TG 47:2

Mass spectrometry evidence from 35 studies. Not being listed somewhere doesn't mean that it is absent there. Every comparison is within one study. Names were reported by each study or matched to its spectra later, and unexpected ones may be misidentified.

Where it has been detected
* liver (Mus musculus); 6 studies
* blood plasma (Homo sapiens); 3 studies
* feces (Homo sapiens); 2 studies
* cecal contents (Mus musculus); 2 studies
* head (Drosophila melanogaster); 1 study
* tongue (Homo sapiens); 1 study
* breast milk (Homo sapiens); 1 study
* blood serum (Homo sapiens); 1 study
* subcutaneous adipose tissue (Homo sapiens); 1 study
* visceral adipose tissue (Homo sapiens); 1 study
* 22Rv1 cells (Homo sapiens); 1 study
* HCT116 cells (Homo sapiens); 1 study
* thyroid (Homo sapiens); 1 study
* aortic valve (Homo sapiens); 1 study
* Hep3B cells (Homo sapiens); 1 study
* cecum (Mus musculus); 1 study
* cecum (Mus musculus with Bacteroides thetaiotaomicron); 1 study
* lung airways (Mus musculus); 1 study
* ear skin (Mus musculus); 1 study
* heart (Mus musculus); 1 study
* inguinal adipose tissue (Mus musculus); 1 study
* perigonadal adipose tissue (Mus musculus); 1 study
* cerebral cortex (Mus musculus); 1 study
* feces (Mus musculus); 1 study
* CD4+ T cells (Mus musculus); 1 study
* blood plasma (Mus musculus); 1 study
* portal vein plasma (Mus musculus); 1 study
* blood serum (Rattus norvegicus); 1 study
* blood plasma (Rattus norvegicus); 1 study
* feces (microbial community with Homo sapiens); 1 study

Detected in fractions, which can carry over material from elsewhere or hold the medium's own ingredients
* blood plasma, lipoprotein fractions (Mus musculus); 1 study
* cultured cells, culture medium (Veillonella parvula); 1 study

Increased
* lauric acid-rich diet vs normal chow, both with vehicle [plasma of female mice with experimental autoimmune encephalomyelitis]: 2.3-fold (n=9)
* after meal vs before meal, high-fat diet [blood plasma of rats fed a high-fat diet]: 1.5-fold (n=10)
* outer layer of 3D spheroid vs 2D monolayer [human HCT 116 colon carcinoma cells]: 2.7-fold (n=4)
* PFOA vs vehicle [liver of male humanized PPARa mice]: 6.1-fold (n=5)
* maternal high-fat diet vs maternal control diet, offspring on control diet [liver of adult male C57BL/6 mice]: 4.8-fold (n=5)
* high-fat diet for mother and offspring vs control diet for both [liver of adult male C57BL/6 mice]: 6.9-fold (n=4)
* obese vs lean, visceral depot [visceral white adipose tissue pools from humans]: 1.5-fold (n=3)

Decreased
* high-fat diet vs low-fat control diet, before meal [blood plasma of rats fed a high-fat diet vs blood plasma of rats fed a low-fat control diet]: 2.2-fold (n=10)
* high-fat diet vs low-fat control diet, after meal [blood plasma of rats fed a high-fat diet vs blood plasma of rats fed a low-fat control diet]: 1.6-fold (n=10)
* repeated closed-head impacts vs sham, 4 h after [serum of adult male and female Sprague-Dawley rats]: 2.5-fold (n=11)
* high-fat diet (placebo water) vs chow diet [cecal contents of C57BL/6J mice]: quantified only in B6 chow (n=3)
* Spade vs wild type at 10 weeks [ear skin of mice at 10 weeks of age]: 2.9-fold (n=3)
* glial Ak1 knockdown vs control [heads of adult Drosophila melanogaster]: 1.6-fold (n=3)
* high fat diet vs low fat diet, both with vehicle [liver of adult male C57BL/6J mice]: 2.1-fold (n=12)
* macrophage Hif1a knockout vs wild type, maternal high-fat diet and control diet for offspring [liver of adult male C57BL/6 mice]: 6.2-fold (n=5)